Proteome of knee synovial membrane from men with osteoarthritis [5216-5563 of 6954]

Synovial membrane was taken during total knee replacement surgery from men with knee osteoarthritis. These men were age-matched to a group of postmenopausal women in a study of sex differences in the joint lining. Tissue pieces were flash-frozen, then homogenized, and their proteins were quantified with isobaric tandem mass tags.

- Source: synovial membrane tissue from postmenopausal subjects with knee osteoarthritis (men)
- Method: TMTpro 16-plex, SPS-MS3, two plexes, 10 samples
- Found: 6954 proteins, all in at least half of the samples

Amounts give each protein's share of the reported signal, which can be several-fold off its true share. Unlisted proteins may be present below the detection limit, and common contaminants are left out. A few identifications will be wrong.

rank	gene	accession	amount (ppm)	detected_in
5216	CTDP1	Q9Y5B0	12	10/10
5217	CLASRP	Q8N2M8	12	10/10
5218	LYRM2	Q9NU23	12	6/10
5219	DCP1A	Q9NPI6	12	10/10
5220	TMEM115	Q12893	12	10/10
5221	TRIM22	Q8IYM9	12	6/10
5222	SUPT4H1	P63272	12	8/10
5223	NSMCE3	Q96MG7	12	6/10
5224	ZFP42	Q96MM3	12	6/10
5225	DCP1B	Q8IZD4	12	10/10
5226	EPN2	O95208	12	10/10
5227	ARIH2	O95376	12	10/10
5228	CASP9	P55211	12	10/10
5229	PAPPA	Q13219	12	6/10
5230	MICOS13	Q5XKP0	12	10/10
5231	ERI3	O43414	12	10/10
5232	TRNAU1AP	Q9NX07	12	6/10
5233	DTD2	Q96FN9	12	6/10
5234	SRA1	Q9HD15	12	10/10
5235	WDR70	Q9NW82	12	10/10
5236	MCMBP	Q9BTE3	12	10/10
5237	MIEN1	Q9BRT3	12	6/10
5238	SUMO3	P55854	12	10/10
5239	MAP1LC3A	Q9H492	12	10/10
5240	TSC22D2	O75157	12	10/10
5241	SZRD1	Q7Z422	12	10/10
5242	SLC35A2	P78381	12	10/10
5243	YTHDF2	Q9Y5A9	12	10/10
5244	TYW1	Q9NV66	12	10/10
5245	FETUB	Q9UGM5	12	10/10
5246	TIGAR	Q9NQ88	12	10/10
5247	PTPN2	P17706	12	10/10
5248	GTF2H4	Q92759	12	10/10
5249	ITGAX	P20702	12	6/10
5250	NGEF	Q8N5V2	12	10/10
5251	MRPS2	Q9Y399	12	10/10
5252	TPK1	Q9H3S4	12	10/10
5253	RPRD1A	Q96P16	12	10/10
5254	NUP35	Q8NFH5	12	6/10
5255	WDFY2	Q96P53	12	6/10
5256	RPUSD2	Q8IZ73	12	6/10
5257	BCAR1	P56945	12	10/10
5258	MRPL55	Q7Z7F7	12	10/10
5259	AAAS	Q9NRG9	12	10/10
5260	NCAPG	Q9BPX3	12	10/10
5261	CIP2A	Q8TCG1	12	6/10
5262	TRMT1L	Q7Z2T5	12	9/10
5263	HDAC5	Q9UQL6	12	10/10
5264	ATP1A2	P50993	12	10/10
5265	HEATR3	Q7Z4Q2	12	10/10
5266	PLAU	P00749	12	10/10
5267	RAB11B	Q15907	12	10/10
5268	SPEN	Q96T58	12	10/10
5269	NCAPD2	Q15021	12	10/10
5270	MRPL27	Q9P0M9	12	10/10
5271	SEC14L1	Q92503	12	10/10
5272	DNAJC17	Q9NVM6	12	10/10
5273	GPC4	O75487	12	10/10
5274	FEM1B	Q9UK73	12	10/10
5275	PAWR	Q96IZ0	12	10/10
5276	NAT14	Q8WUY8	12	10/10
5277	COA1	Q9GZY4	12	10/10
5278	CNTNAP1	P78357	12	10/10
5279	RLIG1	Q8N999	12	6/10
5280	SEMA4C	Q9C0C4	12	10/10
5281	SMG6	Q86US8	12	10/10
5282	PPHLN1	Q8NEY8	12	10/10
5283	ANTXR1	Q9H6X2	11	10/10
5284	MAD2L1	Q13257	11	10/10
5285	RILP	Q96NA2	11	10/10
5286	DHX37	Q8IY37	11	6/10
5287	MYH2	Q9UKX2	11	6/10
5288	FKBPL	Q9UIM3	11	10/10
5289	MLX	Q9UH92	11	10/10
5290	ZFAND5	O76080	11	10/10
5291	TARBP2	Q15633	11	10/10
5292	ZYG11B	Q9C0D3	11	10/10
5293	FBXO21	O94952	11	6/10
5294	ZNF446	Q9NWS9	11	10/10
5295	NBEAL1	Q6ZS30	11	6/10
5296	CREB1	P16220	11	10/10
5297	UBQLN1	Q9UMX0	11	6/10
5298	BLOC1S4	Q9NUP1	11	10/10
5299	GLE1	Q53GS7	11	6/10
5300	ADCY5	O95622	11	10/10
5301	BAZ1A	Q9NRL2	11	10/10
5302	CHM	P24386	11	10/10
5303	SRP19	P09132	11	10/10
5304	CCDC69	A6NI79	11	10/10
5305	TCEAL1	Q15170	11	10/10
5306	NIPSNAP3B	Q9BS92	11	10/10
5307	MCFD2	Q8NI22	11	6/10
5308	TM6SF1	Q9BZW5	11	6/10
5309	KLHL9	Q9P2J3	11	10/10
5310	ATP6V0A2	Q9Y487	11	10/10
5311	YOD1	Q5VVQ6	11	10/10
5312	JDP2	Q8WYK2	11	6/10
5313	CYTH4	Q9UIA0	11	10/10
5314	ACOT8	O14734	11	10/10
5315	DHX8	Q14562	11	6/10
5316	KDM2A	Q9Y2K7	11	10/10
5317	VANGL1	Q8TAA9	11	10/10
5318	SMG5	Q9UPR3	11	10/10
5319	TTC39B	Q5VTQ0	11	10/10
5320	CD276	Q5ZPR3	11	10/10
5321	SETX	Q7Z333	11	10/10
5322	OXNAD1	Q96HP4	11	10/10
5323	NCOA4	Q13772	11	9/10
5324	USP6NL	Q92738	11	10/10
5325	LONP2	Q86WA8	11	6/10
5326	LACC1	Q8IV20	11	10/10
5327	AP1S2	P56377	11	10/10
5328	SLC15A4	Q8N697	11	10/10
5329	POLR3C	Q9BUI4	11	10/10
5330	NDUFA5	Q16718	11	10/10
5331	FBXW9	Q5XUX1	11	10/10
5332	LYRM7	Q5U5X0	11	10/10
5333	COQ3	Q9NZJ6	11	10/10
5334	ZFP91	Q96JP5	11	6/10
5335	HLA-H	P01893	11	10/10
5336	FYTTD1	Q96QD9	11	6/10
5337	TMEM87B	Q96K49	11	10/10
5338	YARS2	Q9Y2Z4	11	10/10
5339	MLST8	Q9BVC4	11	10/10
5340	ARPP19	P56211	11	10/10
5341	DHX16	O60231	11	10/10
5342	FGR	P09769	11	10/10
5343	TRAF5	O00463	11	6/10
5344	HMG20A	Q9NP66	11	10/10
5345	MRPS16	Q9Y3D3	11	10/10
5346	NCF1	P14598	11	6/10
5347	TMEM165	Q9HC07	11	10/10
5348	NDUFV3	P56181	11	10/10
5349	FLRT2	O43155	11	10/10
5350	EXOSC2	Q13868	11	10/10
5351	DLG5	Q8TDM6	11	10/10
5352	RPS26	P62854	11	10/10
5353	CCNK	O75909	11	10/10
5354	IGHV1-18	A0A0C4DH31	11	10/10
5355	SCARB1	Q8WTV0	11	6/10
5356	NSMCE4A	Q9NXX6	11	6/10
5357	BBS5	Q8N3I7	11	6/10
5358	THSD4	Q6ZMP0	11	10/10
5359	PLAAT3	P53816	11	10/10
5360	YTHDC1	Q96MU7	11	6/10
5361	PYCARD	Q9ULZ3	11	10/10
5362	METTL5	Q9NRN9	11	10/10
5363	TRAF7	Q6Q0C0	11	6/10
5364	CDC37L1	Q7L3B6	11	10/10
5365	MPHOSPH10	O00566	11	10/10
5366	SLC16A2	P36021	11	10/10
5367	SAMD4B	Q5PRF9	11	10/10
5368	VRK2	Q86Y07	11	6/10
5369	STX17	P56962	11	10/10
5370	IPO13	O94829	11	10/10
5371	VPS54	Q9P1Q0	11	10/10
5372	MFAP1	P55081	11	10/10
5373	RBM6	P78332	11	10/10
5374	KPNA4	O00629	11	10/10
5375	AP3M2	P53677	11	10/10
5376	EMCN	Q9ULC0	11	10/10
5377	HACL1	Q9UJ83	11	10/10
5378	GUCY1A1	Q02108	11	6/10
5379	ATP11A	P98196	11	10/10
5380	TRAF3IP3	Q9Y228	11	6/10
5381	COMMD6	Q7Z4G1	11	10/10
5382	SNX14	Q9Y5W7	11	10/10
5383	PHAF1	Q9BSU1	11	8/10
5384	ABCA2	Q9BZC7	11	10/10
5385	LRCH1	Q9Y2L9	11	10/10
5386	ZNF451	Q9Y4E5	11	6/10
5387	MED16	Q9Y2X0	11	10/10
5388	SAAL1	Q96ER3	11	10/10
5389	TTYH3	Q9C0H2	11	10/10
5390	ZNF148	Q9UQR1	10	10/10
5391	WDR55	Q9H6Y2	10	10/10
5392	TRIM24	O15164	10	6/10
5393	METTL8	Q9H825	10	10/10
5394	ALKBH8	Q96BT7	10	10/10
5395	SREK1	Q8WXA9	10	10/10
5396	STON2	Q8WXE9	10	10/10
5397	RIPK3	Q9Y572	10	10/10
5398	DDX28	Q9NUL7	10	10/10
5399	FAM120C	Q9NX05	10	10/10
5400	CDC26	Q8NHZ8	10	10/10
5401	NDNF	Q8TB73	10	10/10
5402	PRRX1	P54821	10	10/10
5403	MAN1C1	Q9NR34	10	10/10
5404	PLSCR3	Q9NRY6	10	10/10
5405	FAT4	Q6V0I7	10	10/10
5406	RNGTT	O60942	10	10/10
5407	ACCS	Q96QU6	10	10/10
5408	NFX1	Q12986	10	10/10
5409	ZNF423	Q2M1K9	10	10/10
5410	MTHFS	P49914	10	10/10
5411	HDAC3	O15379	10	10/10
5412	MRPL13	Q9BYD1	10	10/10
5413	AMFR	Q9UKV5	10	10/10
5414	PAG1	Q9NWQ8	10	10/10
5415	KIAA0930	Q6ICG6	10	10/10
5416	GPR89B	P0CG08	10	10/10
5417	CAAP1	Q9H8G2	10	10/10
5418	COMMD7	Q86VX2	10	6/10
5419	CDK14	O94921	10	10/10
5420	OVCA2	Q8WZ82	10	10/10
5421	IGLV5-39	A0A0G2JS06	10	10/10
5422	DHRS3	O75911	10	6/10
5423	IRF2	P14316	10	10/10
5424	AAGAB	Q6PD74	10	8/10
5425	TRMT112	Q9UI30	10	6/10
5426	SGPP1	Q9BX95	10	10/10
5427	URB2	Q14146	10	10/10
5428	HAUS4	Q9H6D7	10	10/10
5429	ABCC3	O15438	10	6/10
5430	GYG2	O15488	10	10/10
5431	ZNF384	Q8TF68	10	10/10
5432	ANKRD50	Q9ULJ7	10	10/10
5433	RAB11A	P62491	10	10/10
5434	RIDA	P52758	10	10/10
5435	HINT3	Q9NQE9	10	10/10
5436	CEP63	Q96MT8	10	10/10
5437	PDZD11	Q5EBL8	10	10/10
5438	ABRAXAS1	Q6UWZ7	10	10/10
5439	NUP42	O15504	10	10/10
5440	KRIT1	O00522	10	10/10
5441	MARCHF5	Q9NX47	9.9	6/10
5442	MTHFSD	Q2M296	9.9	6/10
5443	UBE2H	P62256	9.9	10/10
5444	KIAA0513	O60268	9.9	10/10
5445	NAALAD2	Q9Y3Q0	9.9	10/10
5446	KCMF1	Q9P0J7	9.9	10/10
5447	TSPAN9	O75954	9.9	6/10
5448	ITGB8	P26012	9.9	10/10
5449	SNX16	P57768	9.9	10/10
5450	LRCH4	O75427	9.9	10/10
5451	CABIN1	Q9Y6J0	9.9	10/10
5452	CEP41	Q9BYV8	9.9	10/10
5453	SPTY2D1	Q68D10	9.9	6/10
5454	LRRK2	Q5S007	9.8	10/10
5455	DGUOK	Q16854	9.8	6/10
5456	PEF1	Q9UBV8	9.8	10/10
5457	FPGS	Q05932	9.8	6/10
5458	CDH23	Q9H251	9.8	10/10
5459	PAAF1	Q9BRP4	9.8	10/10
5460	SLU7	O95391	9.8	6/10
5461	USP20	Q9Y2K6	9.8	6/10
5462	ENSA	O43768	9.8	10/10
5463	APC	P25054	9.8	10/10
5464	PUS7L	Q9H0K6	9.8	10/10
5465	TOP3B	O95985	9.8	10/10
5466	TGFBR1	P36897	9.8	10/10
5467	MERTK	Q12866	9.8	10/10
5468	MRPS18A	Q9NVS2	9.8	10/10
5469	MEGF9	Q9H1U4	9.8	10/10
5470	SUDS3	Q9H7L9	9.8	10/10
5471	HBZ	P02008	9.8	10/10
5472	MTA3	Q9BTC8	9.7	6/10
5473	IL1R1	P14778	9.7	6/10
5474	PDK2	Q15119	9.7	10/10
5475	DENND6A	Q8IWF6	9.7	6/10
5476	RBM42	Q9BTD8	9.7	10/10
5477	PI4KB	Q9UBF8	9.7	10/10
5478	POLRMT	O00411	9.7	6/10
5479	UBE3B	Q7Z3V4	9.7	10/10
5480	CNNM4	Q6P4Q7	9.6	10/10
5481	ZHX1	Q9UKY1	9.6	6/10
5482	FERRY3	Q9NQ89	9.6	10/10
5483	NGDN	Q8NEJ9	9.6	10/10
5484	TNFRSF1A	P19438	9.6	10/10
5485	FYB1	O15117	9.6	10/10
5486	GEM	P55040	9.6	10/10
5487	MSTO1	Q9BUK6	9.6	10/10
5488	TXNDC11	Q6PKC3	9.6	10/10
5489	NTM	Q9P121	9.6	10/10
5490	FAM3A	P98173	9.6	10/10
5491	SIGMAR1	Q99720	9.6	10/10
5492	TCP11L1	Q9NUJ3	9.6	10/10
5493	CMPK2	Q5EBM0	9.6	10/10
5494	CANT1	Q8WVQ1	9.6	10/10
5495	EPHB2	P29323	9.6	6/10
5496	ABHD15	Q6UXT9	9.6	10/10
5497	KATNAL1	Q9BW62	9.6	6/10
5498	CPN1	P15169	9.6	10/10
5499	KIFAP3	Q92845	9.6	10/10
5500	ABCC9	O60706	9.5	10/10
5501	PRIM1	P49642	9.5	10/10
5502	LSM14B	Q9BX40	9.5	10/10
5503	GTF2E1	P29083	9.5	6/10
5504	NUDT19	A8MXV4	9.5	10/10
5505	AKAP8	O43823	9.5	10/10
5506	TTC13	Q8NBP0	9.5	10/10
5507	AP3S2	P59780	9.4	6/10
5508	RIOX1	Q9H6W3	9.4	10/10
5509	PIH1D1	Q9NWS0	9.4	10/10
5510	MAST3	O60307	9.4	6/10
5511	UBE2D1	P51668	9.4	6/10
5512	CHCHD4	Q8N4Q1	9.4	6/10
5513	CBLB	Q13191	9.4	10/10
5514	RIF1	Q5UIP0	9.4	10/10
5515	NHSL2	Q5HYW2	9.4	10/10
5516	XPNPEP3	Q9NQH7	9.3	10/10
5517	THEM4	Q5T1C6	9.3	10/10
5518	SIRT5	Q9NXA8	9.3	10/10
5519	PRKAB1	Q9Y478	9.3	10/10
5520	CEP128	Q6ZU80	9.3	10/10
5521	SLC4A1AP	Q9BWU0	9.3	10/10
5522	CBX8	Q9HC52	9.3	10/10
5523	SS18	Q15532	9.3	10/10
5524	INPP5A	Q14642	9.2	10/10
5525	DSN1	Q9H410	9.2	10/10
5526	EMC10	Q5UCC4	9.2	10/10
5527	SLC66A2	Q8N2U9	9.2	10/10
5528	EHMT1	Q9H9B1	9.2	10/10
5529	SEMA4B	Q9NPR2	9.2	6/10
5530	ALG9	Q9H6U8	9.2	10/10
5531	RCOR3	Q9P2K3	9.2	10/10
5532	KPTN	Q9Y664	9.2	6/10
5533	EPG5	Q9HCE0	9.1	10/10
5534	POLR3B	Q9NW08	9.1	10/10
5535	DHFR	P00374	9.1	10/10
5536	HAVCR2	Q8TDQ0	9.1	10/10
5537	ATXN1L	P0C7T5	9.1	6/10
5538	YES1	P07947	9.1	10/10
5539	IGHV2-26	A0A0B4J1V2	9.1	10/10
5540	PORCN	Q9H237	9.1	6/10
5541	IGHV3-15	A0A0B4J1V0	9.1	10/10
5542	FBXL18	Q96ME1	9.1	10/10
5543	PFKFB3	Q16875	9.1	6/10
5544	GPAT4	Q86UL3	9.1	10/10
5545	SETD2	Q9BYW2	9	10/10
5546	CERS5	Q8N5B7	9	9/10
5547	SHOC2	Q9UQ13	9	6/10
5548	VEZF1	Q14119	9	10/10
5549	ALG8	Q9BVK2	9	6/10
5550	TMEM168	Q9H0V1	9	10/10
5551	KLHL26	Q53HC5	9	6/10
5552	ARHGAP9	Q9BRR9	9	6/10
5553	CD37	P11049	9	10/10
5554	CRPPA	A4D126	9	6/10
5555	IGHV5-51	A0A0C4DH38	9	10/10
5556	HFE	Q30201	9	10/10
5557	COMMD1	Q8N668	9	10/10
5558	GAS6	Q14393	9	10/10
5559	ZC2HC1A	Q96GY0	9	6/10
5560	DIPK1A	Q5T7M9	9	6/10
5561	PIP4P2	Q8N4L2	9	10/10
5562	RPS6KC1	Q96S38	9	6/10
5563	MAP3K7	O43318	9	10/10